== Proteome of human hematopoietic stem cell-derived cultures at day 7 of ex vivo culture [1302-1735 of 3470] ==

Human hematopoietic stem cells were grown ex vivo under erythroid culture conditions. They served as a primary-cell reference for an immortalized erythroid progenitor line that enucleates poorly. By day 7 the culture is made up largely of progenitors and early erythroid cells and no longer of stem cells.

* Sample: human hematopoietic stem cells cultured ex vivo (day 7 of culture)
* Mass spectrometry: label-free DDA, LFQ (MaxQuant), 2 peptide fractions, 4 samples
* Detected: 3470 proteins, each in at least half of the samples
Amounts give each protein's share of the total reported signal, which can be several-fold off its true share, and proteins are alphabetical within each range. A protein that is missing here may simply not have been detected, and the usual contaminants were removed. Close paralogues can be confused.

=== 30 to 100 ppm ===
Aladin (AAAS); Angio-associated migratory cell protein (AAMP); L-aminoadipate-semialdehyde dehydrogenase-phosphopantetheinyl transferase (AASDHPPT); ATP-binding cassette sub-family F member 1 (ABCF1); Putative protein-lysine deacylase ABHD14B (ABHD14B); Complex I assembly factor ACAD9, mitochondrial (ACAD9); Arf-GAP with coiled-coil, ANK repeat and PH domain-containing protein 2 (ACAP2); Cytoplasmic aconitate hydratase (ACO1); Acetyl-coenzyme A synthetase 2-like, mitochondrial (ACSS1); Aminoacylase-1 (ACY1); Double-stranded RNA-specific adenosine deaminase (ADAR); Arf-GAP domain and FG repeat-containing protein 1 (AGFG1); S-adenosylhomocysteine hydrolase-like protein 1 (AHCYL1/AHCYL2); GTP:AMP phosphotransferase AK3, mitochondrial (AK3); Adenylate kinase isoenzyme 6 (AK6); A-kinase anchor protein 8 (AKAP8); Aldo-keto reductase family 1 member B1 (AKR1B1); Aflatoxin B1 aldehyde reductase member 2 (AKR7A2); Delta-aminolevulinic acid dehydratase (ALAD); Aldehyde dehydrogenase family 16 member A1 (ALDH16A1); Anaphase-promoting complex subunit 7 (ANAPC7); AP-1 complex subunit mu-1 (AP1M1); Adipocyte plasma membrane-associated protein (APMAP); Apolipoprotein E (APOE); ADP-ribosylation factor GTPase-activating protein 2 (ARFGAP2); Arfaptin-1 (ARFIP1); Rho guanine nucleotide exchange factor 2 (ARHGEF2).
ADP-ribosylation factor-like protein 6-interacting protein 4 (ARL6IP4); Actin-related protein 2/3 complex subunit 5-like protein (ARPC5L); cAMP-regulated phosphoprotein 19 (ARPP19); Histone chaperone ASF1B (ASF1B); Ubiquitin-like-conjugating enzyme ATG3 (ATG3); ATP synthase peripheral stalk subunit d, mitochondrial (ATP5PD); V-type proton ATPase subunit C 1 (ATP6V1C1); Apoptosis regulator BAX (BAX); B-cell receptor-associated protein 31 (BCAP31); Branched-chain-amino-acid aminotransferase, mitochondrial (BCAT2); B-cell CLL/lymphoma 7 protein family member C (BCL7C); Ribosome biogenesis protein BRX1 homolog (BRIX1); Tyrosine-protein kinase BTK (BTK); Protein BUD31 homolog (BUD31); Ashwin (C2orf49); Calcium-regulated heat-stable protein 1 (CARHSP1); Cysteine--tRNA ligase, cytoplasmic (CARS1); Chromobox protein homolog 1 (CBX1); Coiled-coil and C2 domain-containing protein 1A (CC2D1A); Coiled-coil domain-containing protein 25 (CCDC25); Coiled-coil domain-containing protein 43 (CCDC43); CD2-associated protein (CD2AP); Leukocyte surface antigen CD47 (CD47); Cyclin-dependent kinase 9 (CDK9); CDKN2A-interacting protein (CDKN2AIP); CUGBP Elav-like family member 1 (CELF1); CGG triplet repeat-binding protein 1 (CGGBP1).
Chromosome alignment-maintaining phosphoprotein 1 (CHAMP1); Charged multivesicular body protein 2a (CHMP2A); Charged multivesicular body protein 3 (CHMP3); Chromatin target of PRMT1 protein (CHTOP); CDGSH iron-sulfur domain-containing protein 2 (CISD2); Cytoskeleton-associated protein 5 (CKAP5); Chloride intracellular channel protein 4 (CLIC4); ATP-dependent clpX-like chaperone, mitochondrial (CLPX); CCR4-NOT transcription complex subunit 1 (CNOT1); 2',3'-cyclic-nucleotide 3'-phosphodiesterase (CNP); Cytochrome c oxidase assembly factor 6 homolog (COA6); Procollagen galactosyltransferase 1 (COLGALT1); COMM domain-containing protein 1 (COMMD1); Coatomer subunit epsilon (COPE); Coronin-1A (CORO1A); Coronin-1B (CORO1B); Coronin-7 (CORO7); Copine-1 (CPNE1); Serine/threonine-protein phosphatase CPPED1 (CPPED1); Cleavage and polyadenylation specificity factor subunit 1 (CPSF1); Cleavage and polyadenylation specificity factor subunit 2 (CPSF2); Cleavage and polyadenylation specificity factor subunit 3 (CPSF3); Casein kinase II subunit alpha' (CSNK2A2); Cleavage stimulation factor subunit 2 tau variant (CSTF2T); Transcriptional repressor CTCF (CTCF); Catenin beta-1 (CTNNB1); Beta-catenin-like protein 1 (CTNNBL1).
Lysosomal protective protein (CTSA); Cathepsin B (CTSB); Dipeptidyl peptidase 1 (CTSC); Cullin-1 (CUL1); Cullin-3 (CUL3); NADH-cytochrome b5 reductase 3 (CYB5R3); CYFIP-related Rac1 interactor B (CYRIB); CXXC motif containing zinc binding protein (CZIB); m7GpppX diphosphatase (DCPS); Probable ATP-dependent RNA helicase DDX10 (DDX10); Probable ATP-dependent RNA helicase DDX20 (DDX20); Probable ATP-dependent RNA helicase DDX23 (DDX23); Probable ATP-dependent RNA helicase DDX56 (DDX56); Protein diaphanous homolog 1 (DIAPH1); Dimethyladenosine transferase (DIMT1); Dynein axonemal assembly factor 5 (DNAAF5); DnaJ homolog subfamily A member 4 (DNAJA4); DnaJ homolog subfamily B member 2 (DNAJB2); Developmentally-regulated GTP-binding protein 1 (DRG1); Ethylmalonyl-CoA decarboxylase (ECHDC1); Enoyl-CoA delta isomerase 2 (ECI2); Histone-lysine N-methyltransferase EHMT2 (EHMT2); Eukaryotic translation initiation factor 1b (EIF1B); Eukaryotic translation initiation factor 4 gamma 2 (EIF4G2); Zinc phosphodiesterase ELAC protein 2 (ELAC2); Elongator complex protein 1 (ELP1); Endoglin (ENG).
Epidermal growth factor receptor substrate 15-like 1 (EPS15L1); 3'-5' exoribonuclease 1 (ERI1); ERO1-like protein alpha (ERO1A); Exosome complex component CSL4 (EXOSC1); Exosome complex component 10 (EXOSC10); Exosome complex component RRP40 (EXOSC3); Exosome complex component RRP41 (EXOSC4); Exosome complex component RRP42 (EXOSC7); Exosome complex component RRP45 (EXOSC9); FAS-associated factor 1 (FAF1); Protein FAM114A2 (FAM114A2); Protein FAM162A (FAM162A); Protein FAM32A (FAM32A); Protein FAM50A (FAM50A); F-box only protein 7 (FBXO7); Four and a half LIM domains protein 3 (FHL3); Peptidyl-prolyl cis-trans isomerase FKBP2 (FKBP2); Protein flightless-1 homolog (FLII); Filamin-B (FLNB); FLYWCH family member 2 (FLYWCH2); Protein FRG1 (FRG1); Ferritin heavy chain (FTH1); Alpha-ketoglutarate-dependent dioxygenase FTO (FTO); GA-binding protein alpha chain (GABPA); Large ribosomal subunit protein mL64 (GADD45GIP1); Transcriptional repressor p66-alpha (GATAD2A); Golgi-specific brefeldin A-resistance guanine nucleotide exchange factor 1 (GBF1).
Gem-associated protein 5 (GEMIN5); Golgi to ER traffic protein 4 homolog (GET4); Elongation factor G, mitochondrial (GFM1); ADP-ribosylation factor-binding protein GGA1 (GGA1); Gamma-glutamyl hydrolase (GGH); Mannose-1-phosphate guanylyltransferase regulatory subunit alpha (GMPPA); N-acetylglucosamine-6-sulfatase (GNS); G patch domain-containing protein 4 (GPATCH4); G-patch domain and KOW motifs-containing protein (GPKOW); Glutathione peroxidase 1 (GPX1); Glutathione S-transferase kappa 1 (GSTK1); General transcription factor 3C polypeptide 5 (GTF3C5); Hydroxyacylglutathione hydrolase, mitochondrial (HAGH); Histone deacetylase 7 (HDAC7); Guanosine-3',5'-bis(diphosphate) 3'-pyrophosphohydrolase MESH1 (HDDC3); Hepatoma-derived growth factor-related protein 2 (HDGFL2); HEAT repeat-containing protein 1 (HEATR1); Heme-binding protein 1 (HEBP1); Beta-hexosaminidase subunit alpha (HEXA); Beta-hexosaminidase subunit beta (HEXB); Hexokinase-2 (HK2); HLA class I histocompatibility antigen, A alpha chain (HLA-A); Hydroxymethylglutaryl-CoA lyase, mitochondrial (HMGCL); Heterogeneous nuclear ribonucleoprotein H2 (HNRNPH2); Heterogeneous nuclear ribonucleoprotein U-like protein 1 (HNRNPUL1); Heterochromatin protein 1-binding protein 3 (HP1BP3); 15-hydroxyprostaglandin dehydrogenase [NAD(+)] (HPGD).
Heat shock 70 kDa protein 14 (HSPA14); Heat shock 70 kDa protein 4L (HSPA4L); 17S U2 SnRNP complex component HTATSF1 (HTATSF1); Isocitrate dehydrogenase [NAD] subunit alpha, mitochondrial (IDH3A); Intraflagellar transport protein 25 homolog (IFT25); Immunoglobulin-binding protein 1 (IGBP1); Integrin-linked kinase-associated serine/threonine phosphatase 2C (ILKAP); Phosphatidylinositol 3,4,5-trisphosphate 5-phosphatase 1 (INPP5D); Importin-11 (IPO11); Importin-9 (IPO9); Isochorismatase domain-containing protein 1 (ISOC1); Pre-mRNA-splicing factor ISY1 homolog (ISY1); Inositol-3-phosphate synthase 1 (ISYNA1); Integrin alpha-4 (ITGA4); Integrin beta-1 (ITGB1); Integral membrane protein 2B (ITM2B); Inosine triphosphate pyrophosphatase (ITPA); Lysine-specific histone demethylase 1A (KDM1A); Kinesin-like protein KIF11 (KIF11); Kinesin light chain 1 (KLC1); Importin subunit alpha-7 (KPNA6); Ragulator complex protein LAMTOR1 (LAMTOR1); Glutathione S-transferase LANCL1 (LANCL1); La-related protein 4 (LARP4); La-related protein 7 (LARP7); Ribosomal biogenesis protein LAS1L (LAS1L); Delta(14)-sterol reductase LBR (LBR).
LIM domain-binding protein 1 (LDB1); RNA polymerase-associated protein LEO1 (LEO1); Galectin-8 (LGALS8); DNA ligase 1 (LIG1); Protein lin-7 homolog C (LIN7C); Vesicular integral-membrane protein VIP36 (LMAN2); Leucine-rich repeat flightless-interacting protein 1 (LRRFIP1); Protein LSM14 homolog A (LSM14A); Cell growth-regulating nucleolar protein (LYAR); Lysophospholipase-like protein 1 (LYPLAL1); Dual specificity mitogen-activated protein kinase kinase 3 (MAP2K3); Mitogen-activated protein kinase 14 (MAPK14); Mitogen-activated protein kinase 15 (MAPK15); MARCKS-related protein (MARCKSL1); Methyl-CpG-binding domain protein 3 (MBD3); Mini-chromosome maintenance complex-binding protein (MCMBP); Protein MEMO1 (MEMO1); Multiple inositol polyphosphate phosphatase 1 (MINPP1); DNA mismatch repair protein Mlh1 (MLH1); Helicase MOV-10 (MOV10); 3-mercaptopyruvate sulfurtransferase (MPST); Large ribosomal subunit protein uL1m (MRPL1); Large ribosomal subunit protein uL18m (MRPL18); Large ribosomal subunit protein bL19m (MRPL19); Large ribosomal subunit protein bL20m (MRPL20); Large ribosomal subunit protein uL3m (MRPL3); Large ribosomal subunit protein mL38 (MRPL38).
Large ribosomal subunit protein mL39 (MRPL39); Large ribosomal subunit protein mL40 (MRPL40); Large ribosomal subunit protein mL49 (MRPL49); Large ribosomal subunit protein mL54 (MRPL54); Small ribosomal subunit protein mS40 (MRPS18B); Small ribosomal subunit protein uS2m (MRPS2); Small ribosomal subunit protein mS26 (MRPS26); Small ribosomal subunit protein mS27 (MRPS27); Small ribosomal subunit protein bS1m (MRPS28); Ribosome-recycling factor, mitochondrial (MRRF); RNA cytidine acetyltransferase (NAT10); Nuclear cap-binding protein subunit 2 (NCBP2); Nuclear cap-binding protein subunit 3 (NCBP3); Nuclear receptor coactivator 4 (NCOA4); NADH dehydrogenase [ubiquinone] 1 alpha subcomplex subunit 12 (NDUFA12); NADH dehydrogenase [ubiquinone] 1 alpha subcomplex subunit 2 (NDUFA2); NADH dehydrogenase [ubiquinone] 1 alpha subcomplex subunit 7 (NDUFA7); NADH dehydrogenase [ubiquinone] 1 beta subcomplex subunit 10 (NDUFB10); NADH dehydrogenase [ubiquinone] 1 beta subcomplex subunit 3 (NDUFB3); NADH dehydrogenase [ubiquinone] iron-sulfur protein 4, mitochondrial (NDUFS4); NADH dehydrogenase [ubiquinone] iron-sulfur protein 5 (NDUFS5); Nuclear factor NF-kappa-B p105 subunit (NFKB1); Nuclear transcription factor Y subunit gamma (NFYC); MKI67 FHA domain-interacting nucleolar phosphoprotein (NIFK); Protein NipSnap homolog 2 (NIPSNAP2); Protein NipSnap homolog 3A (NIPSNAP3A); NF-kappa-B-repressing factor (NKRF).
Notchless protein homolog 1 (NLE1); Nucleolar complex protein 2 homolog (NOC2L); Nucleolar protein 11 (NOL11); Vesicle-fusing ATPase (NSF); 5'-nucleotidase domain-containing protein 1 (NT5DC1); N-terminal Xaa-Pro-Lys N-methyltransferase 1 (NTMT1); NudC domain-containing protein 3 (NUDCD3); Oxidized purine nucleoside triphosphate hydrolase (NUDT1); Nuclear pore complex protein Nup107 (NUP107); Nuclear pore complex protein Nup160 (NUP160); Nuclear pore complex protein Nup205 (NUP205); Nuclear pore complex protein Nup214 (NUP214); Nucleoporin NUP35 (NUP35); Nucleoporin p54 (NUP54); Nuclear pore complex protein Nup85 (NUP85); Nuclear pore complex protein Nup88 (NUP88); OCIA domain-containing protein 1 (OCIAD1); Deubiquitinase OTUD6B (OTUD6B); RNA polymerase II-associated factor 1 homolog (PAF1); Poly(A) polymerase alpha (PAPOLA); Lymphokine-activated killer T-cell-originated protein kinase (PBK); PCI domain-containing protein 2 (PCID2); Phosphoenolpyruvate carboxykinase [GTP], mitochondrial (PCK2); PCNA-associated factor (PCLAF); Choline-phosphate cytidylyltransferase A (PCYT1A); 2',5'-phosphodiesterase 12 (PDE12); Proline-, glutamic acid- and leucine-rich protein 1 (PELP1).
Glycerol-3-phosphate phosphatase (PGP); Phosphorylated adapter RNA export protein (PHAX); Phosphatidylinositol 5-phosphate 4-kinase type-2 alpha (PIP4K2A); Pirin (PIR); Pyridoxal phosphate homeostasis protein (PLPBP); Mitochondrial-processing peptidase subunit alpha (PMPCA); Pyridoxine-5'-phosphate oxidase (PNPO); DNA polymerase delta subunit 3 (POLD3); Polymerase delta-interacting protein 2 (POLDIP2); Polymerase delta-interacting protein 3 (POLDIP3); DNA polymerase epsilon subunit 3 (POLE3); DNA-directed RNA polymerase I subunit RPA34 (POLR1G); DNA-directed RNA polymerase II subunit RPB2 (POLR2B); Amidophosphoribosyltransferase (PPAT); Periplakin (PPL); Protoporphyrinogen oxidase (PPOX); Serine/threonine-protein phosphatase 2A 65 kDa regulatory subunit A beta isoform (PPP2R1B); Serine/threonine-protein phosphatase 2A 55 kDa regulatory subunit B alpha isoform (PPP2R2A); Serine/threonine-protein phosphatase 4 catalytic subunit (PPP4C); Serine/threonine-protein phosphatase 4 regulatory subunit 3A (PPP4R3A); Serine/threonine-protein phosphatase 5 (PPP5C); Serine/threonine-protein phosphatase 6 catalytic subunit (PPP6C); Serine/threonine-protein phosphatase 6 regulatory subunit 1 (PPP6R1); Serine/threonine-protein phosphatase 6 regulatory subunit 3 (PPP6R3); Thioredoxin-dependent peroxide reductase, mitochondrial (PRDX3); Prolyl endopeptidase (PREP); 5'-AMP-activated protein kinase subunit gamma-1 (PRKAG1).
cAMP-dependent protein kinase type I-alpha regulatory subunit (PRKAR1A); Serine/threonine-protein kinase PRP4 homolog (PRP4K); Pre-mRNA-splicing factor 38A (PRPF38A); U4/U6 small nuclear ribonucleoprotein Prp4 (PRPF4); Pre-mRNA-processing factor 6 (PRPF6); Proteasome subunit beta type-10 (PSMB10); Proline-serine-threonine phosphatase-interacting protein 2 (PSTPIP2); Tyrosine-protein phosphatase non-receptor type 11 (PTPN11); Tyrosine-protein phosphatase non-receptor type 7 (PTPN7); Pumilio homolog 1 (PUM1); Transcriptional activator protein Pur-alpha (PURA); Queuine tRNA-ribosyltransferase catalytic subunit 1 (QTRT1); Ras-related protein Rab-8A (RAB8A); Rab-like protein 6 (RABL6); Double-strand-break repair protein rad21 homolog (RAD21); Ras-related protein Ral-A (RALA); Rap1 GTPase-GDP dissociation stimulator 1 (RAP1GDS1); Ras-related protein Rap-2b (RAP2B); Retinoblastoma-binding protein 5 (RBBP5); Histone-binding protein RBBP7 (RBBP7); RNA-binding protein 34 (RBM34); Radixin (RDX); Regulator of microtubule dynamics protein 1 (RMDN1); Regulator of microtubule dynamics protein 3 (RMDN3); Ribonuclease H2 subunit A (RNASEH2A); E3 ubiquitin-protein ligase BRE1A (RNF20); E3 ubiquitin-protein ligase BRE1B (RNF40).
RNA polymerase II-associated protein 3 (RPAP3); Ribonuclease P protein subunit p30 (RPP30); Ribosome-binding protein 1 (RRBP1); Arginine/serine-rich coiled-coil protein 2 (RSRC2); RNA polymerase-associated protein RTF1 homolog (RTF1); Replication termination factor 2 (RTF2); RUN and FYVE domain-containing protein 1 (RUFY1); Scaffold attachment factor B2 (SAFB2); SAP30-binding protein (SAP30BP); Small COPII coat GTPase SAR1A (SAR1A); Protein strawberry notch homolog 1 (SBNO1); Sterol carrier protein 2 (SCP2); Stromal cell-derived factor 2-like protein 1 (SDF2L1); SEC14-like protein 2 (SEC14L2); Vesicle-trafficking protein SEC22b (SEC22B); Protein transport protein Sec23B (SEC23B); SEC23-interacting protein (SEC23IP); Protein transport protein Sec24C (SEC24C); Protein transport protein Sec61 subunit beta (SEC61B); Nucleoporin SEH1 (SEH1L); Endophilin-B2 (SH3GLB2); Solute carrier family 2, facilitated glucose transporter member 1 (SLC2A1); Equilibrative nucleobase transporter 1 (SLC43A3); Kanadaptin (SLC4A1AP); SAFB-like transcription modulator (SLTM); Stromal membrane-associated protein 2 (SMAP2); SWI/SNF-related matrix-associated actin-dependent regulator of chromatin subfamily A member 4 (SMARCA4).
SWI/SNF-related matrix-associated actin-dependent regulator of chromatin subfamily A member 5 (SMARCA5); Survival motor neuron protein (SMN1); Survival of motor neuron-related-splicing factor 30 (SMNDC1); Spermine synthase (SMS); Small nuclear ribonucleoprotein F (SNRPF); Superoxide dismutase [Mn], mitochondrial (SOD2); Sperm-associated antigen 7 (SPAG7); Kinetochore protein Spc25 (SPC25); Steroid receptor RNA activator 1 (SRA1); Signal recognition particle 19 kDa protein (SRP19); Signal recognition particle receptor subunit beta (SRPRB); Serine/arginine-rich splicing factor 4 (SRSF4); Translocon-associated protein subunit alpha (SSR1); Translocon-associated protein subunit delta (SSR4); RNA polymerase II subunit A C-terminal domain phosphatase SSU72 (SSU72); Signal transducer and activator of transcription 3 (STAT3); Double-stranded RNA-binding protein Staufen homolog 1 (STAU1); Spermatid perinuclear RNA-binding protein (STRBP); Dolichyl-diphosphooligosaccharide--protein glycosyltransferase subunit STT3A (STT3A); E3 ubiquitin-protein ligase CHIP (STUB1); Syntaxin-binding protein 2 (STXBP2); Succinate--CoA ligase [ADP-forming] subunit beta, mitochondrial (SUCLA2); Synaptogyrin-2 (SYNGR2); Transforming acidic coiled-coil-containing protein 3 (TACC3); Tax1-binding protein 1 (TAX1BP1); TBC1 domain family member 15 (TBC1D15); Tubulin-specific chaperone D (TBCD).
Transducin beta-like protein 3 (TBL3); TATA box-binding protein-like 1 (TBPL1); FAST kinase domain-containing protein 4 (TBRG4); Protein-glutamine gamma-glutamyltransferase 2 (TGM2); Protein THEMIS2 (THEMIS2); Probable tRNA(His) guanylyltransferase (THG1L); THO complex subunit 6 (THOC6); Mitochondrial import inner membrane translocase subunit Tim13 (TIMM13); Mitochondrial import inner membrane translocase subunit TIM44 (TIMM44); Mitochondrial import inner membrane translocase subunit TIM50 (TIMM50); TIP41-like protein (TIPRL); Transmembrane emp24 domain-containing protein 10 (TMED10); Voltage-gated monoatomic cation channel TMEM109 (TMEM109); Thioredoxin-related transmembrane protein 1 (TMX1); 182 kDa tankyrase-1-binding protein (TNKS1BP1); Mitochondrial import receptor subunit TOM34 (TOMM34); Mitochondrial import receptor subunit TOM70 (TOMM70); Tripeptidyl-peptidase 1 (TPP1); TRAF-type zinc finger domain-containing protein 1 (TRAFD1); Transformation/transcription domain-associated protein (TRRAP); Elongation factor Ts, mitochondrial (TSFM); Pre-rRNA-processing protein TSR1 homolog (TSR1); Thiosulfate sulfurtransferase (TST); Gamma-taxilin (TXLNG); (E3-independent) E2 ubiquitin-conjugating enzyme (UBE2O); Ubiquitin domain-containing protein UBFD1 (UBFD1); E3 ubiquitin-protein ligase UBR4 (UBR4).
Putative E3 ubiquitin-protein ligase UBR7 (UBR7); Uridine-cytidine kinase 2 (UCK2); Cytochrome b-c1 complex subunit 9 (UQCR10); Cytochrome b-c1 complex subunit 8 (UQCRQ); General vesicular transport factor p115 (USO1); Ubiquitin carboxyl-terminal hydrolase 11 (USP11); Ubiquitin carboxyl-terminal hydrolase 24 (USP24); U3 small nucleolar RNA-associated protein 14 homolog A (UTP14A); Vesicle-associated membrane protein 8 (VAMP8); Vasodilator-stimulated phosphoprotein (VASP); Vinculin (VCL); Vacuolar protein sorting-associated protein 26A (VPS26A); Vacuolar protein sorting-associated protein 37B (VPS37B); Vacuolar protein sorting-associated protein 4A (VPS4A); Serine/threonine-protein kinase VRK1 (VRK1); Wings apart-like protein homolog (WAPL); WW domain-binding protein 2 (WBP2); WD repeat-containing protein 18 (WDR18); WD repeat-containing protein 70 (WDR70); Xaa-Pro aminopeptidase 1 (XPNPEP1); Exportin-5 (XPO5); Exportin-T (XPOT); DNA repair protein XRCC1 (XRCC1); 5'-3' exoribonuclease 2 (XRN2); Zinc finger CCCH domain-containing protein 14 (ZC3H14); Zinc finger CCCH domain-containing protein 4 (ZC3H4); DBIRD complex subunit ZNF326 (ZNF326).
Zinc finger HIT domain-containing protein 2 (ZNHIT2); Outer kinetochore KNL1 complex subunit ZWINT (ZWINT).